**Drosophila melanogaster Dmel\CG31676, Protein quiver**

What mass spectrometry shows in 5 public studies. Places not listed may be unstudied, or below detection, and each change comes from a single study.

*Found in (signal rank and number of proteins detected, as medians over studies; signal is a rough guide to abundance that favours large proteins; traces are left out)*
* head  no. 2000 of 5300 (3 studies, 1000 to 2200)

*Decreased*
* P. entomophila infection (16 h) vs uninfected — dissected guts of adult female Drosophila melanogaster — 1.8x (n=5)

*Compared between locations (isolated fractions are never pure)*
* jump muscle vs flight muscle — Drosophila melanogaster — 1.8x lower (n=2)